TGGT1_288500 – FAD Malate-dehydrogenase (MDH-FAD), Toxoplasma gondii

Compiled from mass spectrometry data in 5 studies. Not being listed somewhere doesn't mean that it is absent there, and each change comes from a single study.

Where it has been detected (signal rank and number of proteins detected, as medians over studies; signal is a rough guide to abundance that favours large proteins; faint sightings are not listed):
tachyzoites	no. 250 of 4400 (3 studies, 250 to 300)
cultured cells	no. 290 of 2600 (1 study)

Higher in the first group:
Toxoplasma gondii infection vs uninfected [cultured human cells]: quantified only in infected (n=6)